# Cricetulus griseus I79_012984, V-type proton ATPase subunit E 1

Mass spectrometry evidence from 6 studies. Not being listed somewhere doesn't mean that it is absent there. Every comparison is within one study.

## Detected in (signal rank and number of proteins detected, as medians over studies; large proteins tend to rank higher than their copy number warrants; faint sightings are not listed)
  CHO-K1 cells — rank 1400 of 4400 (3 studies, 1100 to 1800)
  CHO cells — rank 840 of 1200 (1 study)
  CHO-K1GS cells — rank 2300 of 4700 (1 study)

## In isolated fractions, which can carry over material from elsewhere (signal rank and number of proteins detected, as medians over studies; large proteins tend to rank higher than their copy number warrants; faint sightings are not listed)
  CHO cells, subcellular fractions pooled — rank 690 of 4600 (1 study)

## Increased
  CHO-K1 cells from 2 L bioreactor fed-batch cultivations | day 7 vs day 3 of fed-batch cultivation | 1.7x (n=3)